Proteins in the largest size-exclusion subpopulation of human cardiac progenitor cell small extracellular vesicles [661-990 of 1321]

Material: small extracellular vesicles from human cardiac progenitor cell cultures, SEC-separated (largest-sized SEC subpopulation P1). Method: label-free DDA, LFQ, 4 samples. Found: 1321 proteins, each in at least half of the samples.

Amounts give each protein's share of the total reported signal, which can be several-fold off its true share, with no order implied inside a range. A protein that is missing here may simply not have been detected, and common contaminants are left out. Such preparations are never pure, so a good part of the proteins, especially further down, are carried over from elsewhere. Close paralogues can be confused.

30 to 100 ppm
ABCE1 (ATP-binding cassette sub-family E member 1); ABRACL (Costars family protein ABRACL); ACAT2 (Acetyl-CoA acetyltransferase, cytosolic); ACOT7 (Cytosolic acyl coenzyme A thioester hydrolase); ACP2 (Lysosomal acid phosphatase); ADAM17 (Disintegrin and metalloproteinase domain-containing protein 17); AEBP1 (Adipocyte enhancer-binding protein 1); AFDN (Afadin); AKR1A1 (Aldo-keto reductase family 1 member A1); AP2M1 (AP-2 complex subunit mu); ARCN1 (Coatomer subunit delta); ARHGAP1 (Rho GTPase-activating protein 1); ARPC1B (Actin-related protein 2/3 complex subunit 1B); ARPC2 (Actin-related protein 2/3 complex subunit 2); ARPC3 (Actin-related protein 2/3 complex subunit 3).
ARPC5 (Actin-related protein 2/3 complex subunit 5); ATP13A3 (Polyamine-transporting ATPase 13A3); ATP6V0D1 (V-type proton ATPase subunit d 1); AXL (Tyrosine-protein kinase receptor UFO); BCAT1 (Branched-chain-amino-acid aminotransferase, cytosolic); BLVRA (Biliverdin reductase A); BMPER (BMP-binding endothelial regulator protein); C12orf57 (Protein C10); CA2 (Carbonic anhydrase 2); CALHM5 (Calcium homeostasis modulator protein 5); CAPN1 (Calpain-1 catalytic subunit); CD58 (Lymphocyte function-associated antigen 3); CDC37 (Hsp90 co-chaperone Cdc37); CDC42BPB (Serine/threonine-protein kinase MRCK beta); CDK1 (Cyclin-dependent kinase 1).
CFL2 (Cofilin-2); CHMP6 (Charged multivesicular body protein 6); CNN2 (Calponin-2); COL5A2 (Collagen alpha-2(V) chain); COPA (Coatomer subunit alpha); COPB2 (Coatomer subunit beta'); CPNE2 (Copine-2); CSNK1G3 (Casein kinase I isoform gamma-3); CTDSP1 (Carboxy-terminal domain RNA polymerase II polypeptide A small phosphatase 1); CTPS1 (CTP synthase 1); CTSD (Cathepsin D); DCBLD1 (Discoidin, CUB and LCCL domain-containing protein 1); DDAH2 (Putative hydrolase DDAH2); DDR2 (Discoidin domain-containing receptor 2); DDX39B (Spliceosome RNA helicase DDX39B).
DDX3X/DDX3Y (ATP-dependent RNA helicase DDX3X); DMBT1 (Scavenger receptor cysteine-rich domain-containing protein DMBT1); DNASE1L1 (Deoxyribonuclease-1-like 1); DYNLL1/DYNLL2 (Dynein light chain 1, cytoplasmic); EEF1D (Elongation factor 1-delta); EIF2S1 (Eukaryotic translation initiation factor 2 subunit 1); EIF3C/EIF3CL (Eukaryotic translation initiation factor 3 subunit C); EIF3F (Eukaryotic translation initiation factor 3 subunit F); EIF3M (Eukaryotic translation initiation factor 3 subunit M); EIF4H (Eukaryotic translation initiation factor 4H); EIF6 (Eukaryotic translation initiation factor 6); ELOC (Elongin-C); ENAH (Protein enabled homolog); ENO2 (Gamma-enolase); EPB41L1 (Band 4.1-like protein 1).
EPRS1 (Bifunctional glutamate/proline--tRNA ligase); ETF1 (Eukaryotic peptide chain release factor subunit 1); EVA1A (Protein eva-1 homolog A); FARSA (Phenylalanine--tRNA ligase alpha subunit); FAS (Tumor necrosis factor receptor superfamily member 6); FLNC (Filamin-C); FLOT1 (Flotillin-1); FMNL3 (Formin-like protein 3); FYN (Tyrosine-protein kinase Fyn); GBA1 (Lysosomal acid glucosylceramidase); GBE1 (1,4-alpha-glucan-branching enzyme); GCLM (Glutamate--cysteine ligase regulatory subunit); GDI1 (Rab GDP dissociation inhibitor alpha); GLRX (Glutaredoxin-1); GMFB (Glia maturation factor beta).
GNG11 (Guanine nucleotide-binding protein G(I)/G(S)/G(O) subunit gamma-11); GNG5 (Guanine nucleotide-binding protein G(I)/G(S)/G(O) subunit gamma-5); GOT1 (Aspartate aminotransferase, cytoplasmic); GPRC5C (G-protein coupled receptor family C group 5 member C); GRK6 (G protein-coupled receptor kinase 6); GSPT1 (Eukaryotic peptide chain release factor GTP-binding subunit ERF3A); GSTM3 (Glutathione S-transferase Mu 3); H2AC6/H2AC25/H2AC4 (Histone H2A type 1-C); H2BC14/H2BC15/H2BC9/… (Histone H2B type 1-M); H3C15/H3-3A/H3C1/… (Histone H3.2); HEBP1 (Heme-binding protein 1); HGS (Hepatocyte growth factor-regulated tyrosine kinase substrate); HHIP (Hedgehog-interacting protein); HLA-C (HLA class I histocompatibility antigen, C alpha chain); HPRT1 (Hypoxanthine-guanine phosphoribosyltransferase).
HSPD1 (60 kDa heat shock protein, mitochondrial); IGF1R (Insulin-like growth factor 1 receptor); IGF2R (Cation-independent mannose-6-phosphate receptor); IL17RA (Interleukin-17 receptor A); IMPDH2 (Inosine-5'-monophosphate dehydrogenase 2); INHBA (Inhibin beta A chain); INPP5A (Inositol polyphosphate-5-phosphatase A); IPO9 (Importin-9); ITCH (E3 ubiquitin-protein ligase Itchy homolog); ITGA2B (Integrin alpha-IIb); ITGB1BP1 (Integrin beta-1-binding protein 1); ITM2B (Integral membrane protein 2B); JAM3 (Junctional adhesion molecule C); KCTD12 (BTB/POZ domain-containing protein KCTD12); KPNA2 (Importin subunit alpha-1).
LAMTOR1 (Ragulator complex protein LAMTOR1); LANCL1 (Glutathione S-transferase LANCL1); LASP1 (LIM and SH3 domain protein 1); LGALS3 (Galectin-3); LIMS1 (LIM and senescent cell antigen-like-containing domain protein 1); LIX1L (LIX1-like protein); LPP (Lipoma-preferred partner); LYPLA2 (Acyl-protein thioesterase 2); MAP1B (Microtubule-associated protein 1B); MAP2K1 (Dual specificity mitogen-activated protein kinase kinase 1); MAPK1 (Mitogen-activated protein kinase 1); MARCKSL1 (MARCKS-related protein); MGAT4B (Alpha-1,3-mannosyl-glycoprotein 4-beta-N-acetylglucosaminyltransferase B); MINK1 (Misshapen-like kinase 1); MITD1 (MIT domain-containing protein 1).
MOB1A/MOB1B (MOB kinase activator 1A); MOXD1 (DBH-like monooxygenase protein 1); MTAP (S-methyl-5'-thioadenosine phosphorylase); MTPN (Myotrophin); MYCT1 (Myc target protein 1); MYRF (Myelin regulatory factor); NCS1 (Neuronal calcium sensor 1); NECTIN3 (Nectin-3); NEDD4 (E3 ubiquitin-protein ligase NEDD4); NEGR1 (Neuronal growth regulator 1); NF1 (Neurofibromin); NF2 (Merlin); NID2 (Nidogen-2); NOTCH1 (Neurogenic locus notch homolog protein 1); NPR2 (Atrial natriuretic peptide receptor 2).
NUCB1 (Nucleobindin-1); NUDT5 (ADP-sugar pyrophosphatase); NUMB (Protein numb homolog); NUTF2 (Nuclear transport factor 2); OAF (Out at first protein homolog); OGA (Protein O-GlcNAcase); P3H1 (Prolyl 3-hydroxylase 1); PA2G4 (Proliferation-associated protein 2G4); PAFAH1B2 (Platelet-activating factor acetylhydrolase IB subunit alpha2); PAK2 (Serine/threonine-protein kinase PAK 2); PAM (Peptidyl-glycine alpha-amidating monooxygenase); PCOLCE (Procollagen C-endopeptidase enhancer 1); PDCD5 (Programmed cell death protein 5); PDIA6 (Protein disulfide-isomerase A6); PDXK (Pyridoxal kinase).
PEA15 (Astrocytic phosphoprotein PEA-15); PEF1 (Peflin); PFDN5 (Prefoldin subunit 5); PFN2 (Profilin-2); PGD (6-phosphogluconate dehydrogenase, decarboxylating); PGLS (6-phosphogluconolactonase); PGM2 (Phosphopentomutase); PGM3 (Phosphoacetylglucosamine mutase); PHPT1 (14 kDa phosphohistidine phosphatase); PIP4K2A (Phosphatidylinositol 5-phosphate 4-kinase type-2 alpha); PIP5K1A/PIPSL (Phosphatidylinositol 4-phosphate 5-kinase type-1 alpha); PITPNB (Phosphatidylinositol transfer protein beta isoform); PKP2 (Plakophilin-2); PLCD1 (1-phosphatidylinositol 4,5-bisphosphate phosphodiesterase delta-1); PLIN3 (Perilipin-3).
PPFIBP1 (Liprin-beta-1); PPP1CB (Serine/threonine-protein phosphatase PP1-beta catalytic subunit); PPP1R14B (Protein phosphatase 1 regulatory subunit 14B); PPP3CA (Protein phosphatase 3 catalytic subunit alpha); PRKAA1 (5'-AMP-activated protein kinase catalytic subunit alpha-1); PROCR (Endothelial protein C receptor); PRPS1/PRPS1L1 (Ribose-phosphate pyrophosphokinase 1); PSD3 (PH and SEC7 domain-containing protein 3); PSMA1 (Proteasome subunit alpha type-1); PSMA4 (Proteasome subunit alpha type-4); PSMA5 (Proteasome subunit alpha type-5); PSMA6 (Proteasome subunit alpha type-6); PSMC1 (26S proteasome regulatory subunit 4); PSMC3 (26S proteasome regulatory subunit 6A); PSMD1 (26S proteasome non-ATPase regulatory subunit 1).
PSMD10 (26S proteasome non-ATPase regulatory subunit 10); PSMD11 (26S proteasome non-ATPase regulatory subunit 11); PSMD2 (26S proteasome non-ATPase regulatory subunit 2); PSMD6 (26S proteasome non-ATPase regulatory subunit 6); PSMD7 (26S proteasome non-ATPase regulatory subunit 7); PTGES3 (Prostaglandin E synthase 3); PTGR1 (Prostaglandin reductase 1); PTP4A2 (Protein tyrosine phosphatase type IVA 2); PTPRB (Receptor-type tyrosine-protein phosphatase beta); PTPRF (Receptor-type tyrosine-protein phosphatase F); PYGL (Glycogen phosphorylase, liver form); QSOX2 (Sulfhydryl oxidase 2); RAB21 (Ras-related protein Rab-21); RAB22A (Ras-related protein Rab-22A); RAB27A (Ras-related protein Rab-27A).
RAB3B (Ras-related protein Rab-3B); RACK1 (Small ribosomal subunit protein RACK1); RANBP1 (Ran-specific GTPase-activating protein); RAP1GDS1 (Rap1 GTPase-GDP dissociation stimulator 1); RASA2 (Ras GTPase-activating protein 2); RGS20 (Regulator of G-protein signaling 20); RHBDF1 (Inactive rhomboid protein 1); RHBDF2 (Inactive rhomboid protein 2); RPL11 (Large ribosomal subunit protein uL5); RPL12 (Large ribosomal subunit protein uL11); RPL13 (Large ribosomal subunit protein eL13); RPL13A (Large ribosomal subunit protein uL13); RPL14 (Large ribosomal subunit protein eL14); RPL18 (Large ribosomal subunit protein eL18); RPL18A (Large ribosomal subunit protein eL20).
RPL23 (Large ribosomal subunit protein uL14); RPL24 (Large ribosomal subunit protein eL24); RPL27A (Large ribosomal subunit protein uL15); RPL5 (Large ribosomal subunit protein uL18); RPL8 (Large ribosomal subunit protein uL2); RPLP2 (Large ribosomal subunit protein P2); RPS11 (Small ribosomal subunit protein uS17); RPS13 (Small ribosomal subunit protein uS15); RPS15A (Small ribosomal subunit protein uS8); RPS20 (Small ribosomal subunit protein uS10); RPS23 (Small ribosomal subunit protein uS12); RPS24 (Small ribosomal subunit protein eS24); RPS7 (Small ribosomal subunit protein eS7); RPS9 (Small ribosomal subunit protein uS4); RSPRY1 (RING finger and SPRY domain-containing protein 1).
RUVBL1 (RuvB-like 1); SARS1 (Serine--tRNA ligase, cytoplasmic); SCFD1 (Sec1 family domain-containing protein 1); SCRN1 (Secernin-1); SDF4 (45 kDa calcium-binding protein); SEPTIN11 (Septin-11); SEPTIN7 (Septin-7); SERPINB6 (Serpin B6); SERPINB8/SERPINB9/SERPINB1/… (Serpin B8); SIRPA (Tyrosine-protein phosphatase non-receptor type substrate 1); SKP1 (S-phase kinase-associated protein 1); SLC19A1 (Reduced folate transporter); SLC26A2 (Sulfate transporter); SLC2A3/SLC2A14 (Solute carrier family 2, facilitated glucose transporter member 3); SLC30A1 (Proton-coupled zinc antiporter SLC30A1).
SLC43A3 (Equilibrative nucleobase transporter 1); SLC44A2 (Choline transporter-like protein 2); SLC5A6 (Sodium-dependent multivitamin transporter); SPPL2A (Signal peptide peptidase-like 2A); SRC (Proto-oncogene tyrosine-protein kinase Src); ST13/ST13P4/ST13P5 (Hsc70-interacting protein); STK10 (Serine/threonine-protein kinase 10); STK26 (Serine/threonine-protein kinase 26); STMN1 (Stathmin); STUB1 (E3 ubiquitin-protein ligase CHIP); STX12 (Syntaxin-12); STX2 (Syntaxin-2); STX3 (Syntaxin-3); STX7 (Syntaxin-7); STXBP1 (Syntaxin-binding protein 1).
SYT1 (Synaptotagmin-1); SYTL4 (Synaptotagmin-like protein 4); TAOK3 (Serine/threonine-protein kinase TAO3); TARS1 (Threonine--tRNA ligase 1, cytoplasmic); TAX1BP3 (Tax1-binding protein 3); TBCA (Tubulin-specific chaperone A); TEK (Angiopoietin-1 receptor); TGFB1I1 (Transforming growth factor beta-1-induced transcript 1 protein); TJP1 (Tight junction protein 1); TMED10 (Transmembrane emp24 domain-containing protein 10); TNFRSF10D (Tumor necrosis factor receptor superfamily member 10D); TNIK (TRAF2 and NCK-interacting protein kinase); TNS2 (Tensin-2); TNS3 (Tensin-3); TSG101 (Tumor susceptibility gene 101 protein).
TSPAN5 (Tetraspanin-5); TUBA1C (Tubulin alpha-1C chain); TUBA4A (Tubulin alpha-4A chain); TUBB2A (Tubulin beta-2A chain); TUBB4A (Tubulin beta-4A chain); TXNDC17 (Thioredoxin domain-containing protein 17); TXNIP (Thioredoxin-interacting protein); UBASH3B (Ubiquitin-associated and SH3 domain-containing protein B); UBE2L3/UBE2L5 (Ubiquitin-conjugating enzyme E2 L3); UBTD1 (Ubiquitin domain-containing protein 1); UEVLD (Ubiquitin-conjugating enzyme E2 variant 3); UFM1 (Ubiquitin-fold modifier 1); UGP2 (UTP--glucose-1-phosphate uridylyltransferase); ULBP3 (UL16-binding protein 3); USO1 (General vesicular transport factor p115).
USP14 (Ubiquitin carboxyl-terminal hydrolase 14); VPS35 (Vacuolar protein sorting-associated protein 35); VPS37C (Vacuolar protein sorting-associated protein 37C); VPS4A (Vacuolar protein sorting-associated protein 4A); VTA1 (Vacuolar protein sorting-associated protein VTA1 homolog); YARS1 (Tyrosine--tRNA ligase, cytoplasmic); YKT6 (Synaptobrevin homolog YKT6); ZC3HAV1 (Zinc finger CCCH-type antiviral protein 1); ZYX (Zyxin).

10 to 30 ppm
ADGRL2 (Adhesion G protein-coupled receptor L2); ADGRL4 (Adhesion G protein-coupled receptor L4); ARF4 (ADP-ribosylation factor 4); ATP6V1A (V-type proton ATPase catalytic subunit A); ATP8B1 (Phospholipid-transporting ATPase IC); BRK1 (Protein BRICK1); CAVIN1 (Caveolae-associated protein 1); CCNY (Cyclin-Y); CLEC14A (C-type lectin domain family 14 member A); CNDP2 (Cytosolic non-specific dipeptidase); CSNK2A1/CSNK2A3 (Casein kinase II subunit alpha); CYGB (Cytoglobin); DAG1 (Dystroglycan 1); DDX1 (ATP-dependent RNA helicase DDX1); DNAJB4 (DnaJ homolog subfamily B member 4); EIF3A (Eukaryotic translation initiation factor 3 subunit A); EPB41 (Protein 4.1); GRHPR (Glyoxylate reductase/hydroxypyruvate reductase); IGFBP7 (Insulin-like growth factor-binding protein 7); KRAS (GTPase KRas).
LAMP2 (Lysosome-associated membrane glycoprotein 2); NDRG1 (Protein NDRG1); NIT2 (Omega-amidase NIT2); PAFAH1B1 (Platelet-activating factor acetylhydrolase IB subunit beta); PLSCR1 (Phospholipid scramblase 1); PPP2R2A (Serine/threonine-protein phosphatase 2A 55 kDa regulatory subunit B alpha isoform); PSAP (Prosaposin); PSMC6 (26S proteasome regulatory subunit 10B); PSMD14 (26S proteasome non-ATPase regulatory subunit 14); RHOB (Rho-related GTP-binding protein RhoB); RPL21 (Large ribosomal subunit protein eL21); RPS14 (Small ribosomal subunit protein uS11); RPS17 (Small ribosomal subunit protein eS17); SEC22B (Vesicle-trafficking protein SEC22b); UBXN6 (UBX domain-containing protein 6); UNC5B (Netrin receptor UNC5B).